== BT_1085, Putative lipoprotein in Bacteroides thetaiotaomicron ==

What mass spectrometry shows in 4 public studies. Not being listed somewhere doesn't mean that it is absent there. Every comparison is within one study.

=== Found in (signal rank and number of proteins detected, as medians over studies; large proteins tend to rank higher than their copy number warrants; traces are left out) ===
  cultured cells (Bacteroides thetaiotaomicron with Agathobacter rectalis)	rank 620 of 2000 (1 study)
  cultured cells	rank 650 of 1900 (4 studies, 370 to 800)

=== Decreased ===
  Bacteroides thetaiotaomicron VPI-5482 cultures in minimal medium; egg-white protein vs glucose as sole carbon source: 4.7x (n=3)
  Bacteroides thetaiotaomicron VPI-5482 cultures in minimal medium; mucin vs glucose as sole carbon source: 4.8x (n=3)
  Bacteroides thetaiotaomicron VPI-5482 cultures in minimal medium; soy protein vs glucose as sole carbon source: 5.6x (n=3)
  whole cells of Bacteroides thetaiotaomicron VPI-5482; ppGpp0 in rokA deletion vs rokA deletion alone: 2.2x (n=5)
  whole cells of Bacteroides thetaiotaomicron VPI-5482; rokA deletion in ppGpp0 background vs ppGpp0 alone: 1.6x (n=6)